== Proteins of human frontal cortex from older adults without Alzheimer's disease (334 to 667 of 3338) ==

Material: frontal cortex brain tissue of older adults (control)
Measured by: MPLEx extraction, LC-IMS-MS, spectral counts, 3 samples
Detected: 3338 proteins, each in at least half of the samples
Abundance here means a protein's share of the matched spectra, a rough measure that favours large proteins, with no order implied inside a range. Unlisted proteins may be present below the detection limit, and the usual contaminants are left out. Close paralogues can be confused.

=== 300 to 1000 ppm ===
ABHD10 (Palmitoyl-protein thioesterase ABHD10, mitochondrial); ABLIM1 (Actin-binding LIM protein 1); ABLIM2 (Actin-binding LIM protein 2); ABR (Active breakpoint cluster region-related protein); ACAA2 (3-ketoacyl-CoA thiolase, mitochondrial); ACADVL (Very long-chain specific acyl-CoA dehydrogenase, mitochondrial); ACAT1 (Acetyl-CoA acetyltransferase, mitochondrial); ACAT2 (Acetyl-CoA acetyltransferase, cytosolic); ACLY (ATP-citrate synthase); ACOC_HUMAN (Cytoplasmic aconitate hydratase); ACOT9 (Acyl-coenzyme A thioesterase 9, mitochondrial); ACTR1A (Alpha-centractin); ACTR1B (Beta-centractin); ACTR2 (Actin-related protein 2); ACTR3 (Actin-related protein 3); ADH5 (Alcohol dehydrogenase class-3); AGL (Glycogen debranching enzyme); AHCYL1 (S-adenosylhomocysteine hydrolase-like protein 1); AK5 (Adenylate kinase isoenzyme 5); ALCAM (CD166 antigen); ALDH1A1 (Aldehyde dehydrogenase 1A1); ALDH9A1 (4-trimethylaminobutyraldehyde dehydrogenase); ANKFY1 (Rabankyrin-5); ANXA5 (Annexin A5); AP1G1 (AP-1 complex subunit gamma-1); AP3D1 (AP-3 complex subunit delta-1); AP3M2 (AP-3 complex subunit mu-2); APOA1 (Apolipoprotein A-I); APOE (Apolipoprotein E).
APP (Amyloid-beta precursor protein); ARF1 (ADP-ribosylation factor 1); ARHGAP1 (Rho GTPase-activating protein 1); ARHGDIA (Rho GDP-dissociation inhibitor 1); ARHGEF2 (Rho guanine nucleotide exchange factor 2); ARHGEF7 (Rho guanine nucleotide exchange factor 7); ARPC1A (Actin-related protein 2/3 complex subunit 1A); ARPC2 (Actin-related protein 2/3 complex subunit 2); ATL1 (Atlastin-1); ATP1B2 (Sodium/potassium-transporting ATPase subunit beta-2); ATP2B3 (Plasma membrane calcium-transporting ATPase 3); ATP5PD (ATP synthase peripheral stalk subunit d, mitochondrial); ATP5PO (ATP synthase peripheral stalk subunit OSCP, mitochondrial); ATP6V0D1 (V-type proton ATPase subunit d 1); ATP6V1C1 (V-type proton ATPase subunit C 1); ATP6V1E1 (V-type proton ATPase subunit E 1); ATP6V1G2 (V-type proton ATPase subunit G 2); ATP6V1H (V-type proton ATPase subunit H); BAIAP2 (BAR/IMD domain-containing adapter protein 2); BLVRB (Flavin reductase (NADPH)); C1QBP (Complement component 1 Q subcomponent-binding protein, mitochondrial); C3 (Complement C3); CA2 (Carbonic anhydrase 2); CADM3 (Cell adhesion molecule 3); CALB2 (Calretinin); CAMK2D (Calcium/calmodulin-dependent protein kinase type II subunit delta); CAMK2G (Calcium/calmodulin-dependent protein kinase type II subunit gamma); CAP1 (Adenylyl cyclase-associated protein 1); CBR1 (Carbonyl reductase [NADPH] 1).
CCT4 (T-complex protein 1 subunit delta); CDC42 (Cell division control protein 42 homolog); CDC42BPB (Serine/threonine-protein kinase MRCK beta); CKAP5 (Cytoskeleton-associated protein 5); CLASP2 (CLIP-associating protein 2); CLIP2 (CAP-Gly domain-containing linker protein 2); CLTB (Clathrin light chain B); CLU (Clusterin); CNRIP1 (CB1 cannabinoid receptor-interacting protein 1); CNTNAP2 (Contactin-associated protein-like 2); COL6A3 (Collagen alpha-3(VI) chain); COPS2 (COP9 signalosome complex subunit 2); COPS4 (COP9 signalosome complex subunit 4); CORO1A (Coronin-1A); CORO2B (Coronin-2B); COX4I1 (Cytochrome c oxidase subunit 4 isoform 1, mitochondrial); COX5A (Cytochrome c oxidase subunit 5A, mitochondrial); CPNE5/CPNE8/CPNE9 (Copine-5); CPNE6 (Copine-6); CSRP1 (Cysteine and glycine-rich protein 1); CTBP1 (C-terminal-binding protein 1); CTNND2 (Catenin delta-2); CTTN (Src substrate cortactin); CYB5R3 (NADH-cytochrome b5 reductase 3); CYC1 (Cytochrome c1, heme protein, mitochondrial); DBN1 (Drebrin); DBNL (Drebrin-like protein); DCLK2 (Serine/threonine-protein kinase DCLK2); DDB1 (DNA damage-binding protein 1).
DDX1 (ATP-dependent RNA helicase DDX1); DGKB (Diacylglycerol kinase beta); DLAT (Dihydrolipoyllysine-residue acetyltransferase component of pyruvate dehydrogenase complex, mitochondrial); DMTN (Dematin); DNAJA1 (DnaJ homolog subfamily A member 1); DSTN (Destrin); DYNC1I1 (Cytoplasmic dynein 1 intermediate chain 1); DYNC1LI1 (Cytoplasmic dynein 1 light intermediate chain 1); DYNC1LI2 (Cytoplasmic dynein 1 light intermediate chain 2); ECHS1 (Enoyl-CoA hydratase, mitochondrial); EEA1 (Early endosome antigen 1); EEF1B2 (Elongation factor 1-beta); EEF1G (Elongation factor 1-gamma); EIF4A2 (Eukaryotic initiation factor 4A-II); EIF4H (Eukaryotic translation initiation factor 4H); ENOPH1 (Enolase-phosphatase E1); EPN1 (Epsin-1); EPRS1 (Bifunctional glutamate/proline--tRNA ligase); EPS15L1 (Epidermal growth factor receptor substrate 15-like 1); ES1_HUMAN (ES1 protein homolog, mitochondrial); ESD (S-formylglutathione hydrolase); ETFA (Electron transfer flavoprotein subunit alpha, mitochondrial); EZR (Ezrin); FA49B_HUMAN (Protein FAM49B); FARSA (Phenylalanine--tRNA ligase alpha subunit); FARSB (Phenylalanine--tRNA ligase beta subunit); FBXO2 (F-box only protein 2); FGB (Fibrinogen beta chain); FGG (Fibrinogen gamma chain).
FLOT1 (Flotillin-1); FLOT2 (Flotillin-2); FTH1 (Ferritin heavy chain); GAP43 (Neuromodulin); GAS7 (Growth arrest-specific protein 7); GDAP1 (Ganglioside-induced differentiation-associated protein 1); GIT1 (ARF GTPase-activating protein GIT1); GLOD4 (Glyoxalase domain-containing protein 4); GNAI2 (Guanine nucleotide-binding protein G(i) subunit alpha-2); GNAQ (Guanine nucleotide-binding protein G(q) subunit alpha); GNAS (Guanine nucleotide-binding protein G(s) subunit alpha isoforms XLas); GNG3 (Guanine nucleotide-binding protein G(I)/G(S)/G(O) subunit gamma-3); GPD1L (Glycerol-3-phosphate dehydrogenase 1-like protein); GPD2 (Glycerol-3-phosphate dehydrogenase, mitochondrial); GPM6A (Neuronal membrane glycoprotein M6-a); GPRIN1 (G protein-regulated inducer of neurite outgrowth 1); GRHPR (Glyoxylate reductase/hydroxypyruvate reductase); GRIA2 (Glutamate receptor 2); GRIPAP1 (GRIP1-associated protein 1); GSR (Glutathione reductase, mitochondrial); GSTM2 (Glutathione S-transferase Mu 2); GSTM3 (Glutathione S-transferase Mu 3); GSTM5 (Glutathione S-transferase Mu 5); GSTO1 (Glutathione S-transferase omega-1); H2BC3/H2BC17/H2BC21 (Histone H2B type 1-B); H4C1 (Histone H4); HADH (Hydroxyacyl-coenzyme A dehydrogenase, mitochondrial); HADHB (Trifunctional enzyme subunit beta, mitochondrial); HAGH (Hydroxyacylglutathione hydrolase, mitochondrial).
HAPLN1 (Hyaluronan and proteoglycan link protein 1); HBD (Hemoglobin subunit delta); HINT1 (Adenosine 5'-monophosphoramidase HINT1); HNRNPA1 (Heterogeneous nuclear ribonucleoprotein A1); HNRNPA3 (Heterogeneous nuclear ribonucleoprotein A3); HNRNPD (Heterogeneous nuclear ribonucleoprotein D0); HNRNPK (Heterogeneous nuclear ribonucleoprotein K); HNRNPL (Heterogeneous nuclear ribonucleoprotein L); HNRNPM (Heterogeneous nuclear ribonucleoprotein M); HNRNPU (Heterogeneous nuclear ribonucleoprotein U); HP (Haptoglobin); HPCAL4 (Hippocalcin-like protein 4); HPRT1 (Hypoxanthine-guanine phosphoribosyltransferase); HSD17B10 (3-hydroxyacyl-CoA dehydrogenase type-2); HSPA2 (Heat shock-related 70 kDa protein 2); HSPA4L (Heat shock 70 kDa protein 4L); HTT (Huntingtin); IARS2 (Isoleucine--tRNA ligase, mitochondrial); ICAM5 (Intercellular adhesion molecule 5); IDH3B (Isocitrate dehydrogenase [NAD] subunit beta, mitochondrial); IDH3G (Isocitrate dehydrogenase [NAD] subunit gamma, mitochondrial); IQSEC1 (IQ motif and SEC7 domain-containing protein 1); ITPR1 (Inositol 1,4,5-trisphosphate-gated calcium channel ITPR1); KCNAB2 (Voltage-gated potassium channel subunit beta-2); KIF1A (Kinesin-like protein KIF1A); KLC1 (Kinesin light chain 1); LANCL1 (Glutathione S-transferase LANCL1); LANCL2 (LanC-like protein 2); LAP3 (Cytosol aminopeptidase).
LETM1 (Mitochondrial proton/calcium exchanger protein); LMNA (Prelamin-A/C); LRP1 (Prolow-density lipoprotein receptor-related protein 1); LRRC47 (Leucine-rich repeat-containing protein 47); LTA4H (Leukotriene A-4 hydrolase); MADD (MAP kinase-activating death domain protein); MAPK3 (Mitogen-activated protein kinase 3); MAPRE2 (Microtubule-associated protein RP/EB family member 2); MAPRE3 (Microtubule-associated protein RP/EB family member 3); MATR3 (Matrin-3); MGST3 (Glutathione S-transferase 3, mitochondrial); MIF (Macrophage migration inhibitory factor); MPCP_HUMAN (Phosphate carrier protein, mitochondrial); MPI (Mannose-6-phosphate isomerase); MPP2 (MAGUK p55 subfamily member 2); MT-CO2 (Cytochrome c oxidase subunit 2); MTHFD1 (C-1-tetrahydrofolate synthase, cytoplasmic); MTPN (Myotrophin); MYO18A (Unconventional myosin-XVIIIa); NAPA (Alpha-soluble NSF attachment protein); NAPG (Gamma-soluble NSF attachment protein); NAXE (NAD(P)H-hydrate epimerase); NCAM2 (Neural cell adhesion molecule 2); NDUFA10 (NADH dehydrogenase [ubiquinone] 1 alpha subcomplex subunit 10, mitochondrial); NDUFA9 (NADH dehydrogenase [ubiquinone] 1 alpha subcomplex subunit 9, mitochondrial); NDUFS3 (NADH dehydrogenase [ubiquinone] iron-sulfur protein 3, mitochondrial); NDUFS8 (NADH dehydrogenase [ubiquinone] iron-sulfur protein 8, mitochondrial); NDUFV1 (NADH dehydrogenase [ubiquinone] flavoprotein 1, mitochondrial); NDUFV2 (NADH dehydrogenase [ubiquinone] flavoprotein 2, mitochondrial).
NEFH (Neurofilament heavy polypeptide); NEGR1 (Neuronal growth regulator 1); NIPSNAP1 (Protein NipSnap homolog 1); NIT2 (Omega-amidase NIT2); NPTX1 (Neuronal pentraxin-1); NPTXR (Neuronal pentraxin receptor); OGT (UDP-N-acetylglucosamine--peptide N-acetylglucosaminyltransferase 110 kDa subunit); OLA1 (Obg-like ATPase 1); OPCML (Opioid-binding protein/cell adhesion molecule); P4HB (Protein disulfide-isomerase); PABPC1 (Polyadenylate-binding protein 1); PADI2 (Protein-arginine deiminase type-2); PAFAH1B1 (Platelet-activating factor acetylhydrolase IB subunit beta); PAICS (Bifunctional phosphoribosylaminoimidazole carboxylase/phosphoribosylaminoimidazole succinocarboxamide synthetase); PALM (Paralemmin-1); PC (Pyruvate carboxylase, mitochondrial); PCBP1 (Poly(rC)-binding protein 1); PCCB (Propionyl-CoA carboxylase beta chain, mitochondrial); PCLO (Protein piccolo); PDIA6 (Protein disulfide-isomerase A6); PDXP (Chronophin); PEA15 (Astrocytic phosphoprotein PEA-15); PFKL (ATP-dependent 6-phosphofructokinase, liver type); PFN2 (Profilin-2); PGM2L1 (Glucose 1,6-bisphosphate synthase); PHF24 (PHD finger protein 24); PLP1 (Myelin proteolipid protein); PLS3 (Plastin-3); PLXNA4 (Plexin-A4).
PNPO (Pyridoxine-5'-phosphate oxidase); PON2 (Serum paraoxonase/arylesterase 2); PPFIA3 (Liprin-alpha-3); PPP1R7 (Protein phosphatase 1 regulatory subunit 7); PPP2CA (Serine/threonine-protein phosphatase 2A catalytic subunit alpha isoform); PRDX3 (Thioredoxin-dependent peroxide reductase, mitochondrial); PREPL (Prolyl endopeptidase-like); PRKCE (Protein kinase C epsilon type); PSAP (Prosaposin); PSAT1 (Phosphoserine aminotransferase); PSD3 (PH and SEC7 domain-containing protein 3); PSMC3 (26S proteasome regulatory subunit 6A); PSMC4 (26S proteasome regulatory subunit 6B); PSMD2 (26S proteasome non-ATPase regulatory subunit 2); PTPN11 (Tyrosine-protein phosphatase non-receptor type 11); PURA (Transcriptional activator protein Pur-alpha); PYGM (Glycogen phosphorylase, muscle form); RAB1A (Ras-related protein Rab-1A); RAB2A (Ras-related protein Rab-2A); RAB7A (Ras-related protein Rab-7a); RAC1 (Ras-related C3 botulinum toxin substrate 1); RAP1GDS1 (Rap1 GTPase-GDP dissociation stimulator 1); RHOA (Transforming protein RhoA); RHOB (Rho-related GTP-binding protein RhoB); RNH1 (Ribonuclease inhibitor); ROCK2 (Rho-associated protein kinase 2); RPH3A (Rabphilin-3A); RTCB (RNA-splicing ligase RtcB homolog); RTN1 (Reticulon-1).
RTN3 (Reticulon-3); RUFY3 (Protein RUFY3); S100A1 (Protein S100-A1); S100B (Protein S100-B); SARS1 (Serine--tRNA ligase, cytoplasmic); SBF1 (Myotubularin-related protein 5); SCCPDH (Saccharopine dehydrogenase-like oxidoreductase); SCG2 (Secretogranin-2); SCN2A (Sodium channel protein type 2 subunit alpha); SEPTIN2 (Septin-2); SEPTIN4 (Septin-4); SEPTIN8 (Septin-8); SERPINA1 (Alpha-1-antitrypsin); SFPQ (Splicing factor, proline- and glutamine-rich); SFXN1 (Sideroflexin-1); SH3GL1 (Endophilin-A2); SH3GL3 (Endophilin-A3); SH3GLB2 (Endophilin-B2); SHANK3 (SH3 and multiple ankyrin repeat domains protein 3); SIRT2 (NAD-dependent protein deacetylase sirtuin-2); SKP1 (S-phase kinase-associated protein 1); SLC17A7 (Vesicular glutamate transporter 1); SLC1A3 (Excitatory amino acid transporter 1); SLC25A11 (Mitochondrial 2-oxoglutarate/malate carrier protein); SLC25A22 (Mitochondrial glutamate carrier 1); SLC3A2 (Amino acid transporter heavy chain SLC3A2); SLC4A10 (Sodium-driven chloride bicarbonate exchanger); SLC4A4 (Electrogenic sodium bicarbonate cotransporter 1); SLC8A2 (Sodium/calcium exchanger 2).
SNCA (Alpha-synuclein); SNCG (Gamma-synuclein); SND1 (Staphylococcal nuclease domain-containing protein 1); SNTA1 (Alpha-1-syntrophin); SRCIN1 (SRC kinase signaling inhibitor 1); STMN1 (Stathmin); SUCLA2 (Succinate--CoA ligase [ADP-forming] subunit beta, mitochondrial); SV2B (Synaptic vesicle glycoprotein 2B); SYN3 (Synapsin-3); SYNCRIP (Heterogeneous nuclear ribonucleoprotein Q); SYP (Synaptophysin); TAGLN (Transgelin); TAGLN2 (Transgelin-2); TAGLN3 (Transgelin-3); TOM1 (Target of Myb1 membrane trafficking protein); TOM1L2 (TOM1-like protein 2); TOMM70 (Mitochondrial import receptor subunit TOM70); TPM3 (Tropomyosin alpha-3 chain); TPM4 (Tropomyosin alpha-4 chain); TPP1 (Tripeptidyl-peptidase 1); TRAP1 (Heat shock protein 75 kDa, mitochondrial); TUBAL3 (Tubulin alpha chain-like 3); TUFM (Elongation factor Tu, mitochondrial); TWF2 (Twinfilin-2); UBE2O ((E3-independent) E2 ubiquitin-conjugating enzyme); UBR4 (E3 ubiquitin-protein ligase UBR4); UBXN6 (UBX domain-containing protein 6); UGGT1 (UDP-glucose:glycoprotein glucosyltransferase 1); UGP2 (UTP--glucose-1-phosphate uridylyltransferase).
UQCRFS1 (Cytochrome b-c1 complex subunit Rieske, mitochondrial); USP7 (Ubiquitin carboxyl-terminal hydrolase 7); USP9X (Ubiquitin carboxyl-terminal hydrolase 9X); VAMP2 (Vesicle-associated membrane protein 2); VAT1L (Synaptic vesicle membrane protein VAT-1 homolog-like); VCL (Vinculin); VDAC3 (Non-selective voltage-gated ion channel VDAC3); VGF (Neurosecretory protein VGF); WARS1 (Tryptophan--tRNA ligase, cytoplasmic); WASF1 (Actin-binding protein WASF1); WDR37 (WD repeat-containing protein 37); XRCC5 (X-ray repair cross-complementing protein 5); XRCC6 (X-ray repair cross-complementing protein 6); YARS1 (Tyrosine--tRNA ligase, cytoplasmic); YWHAB (14-3-3 protein beta/alpha).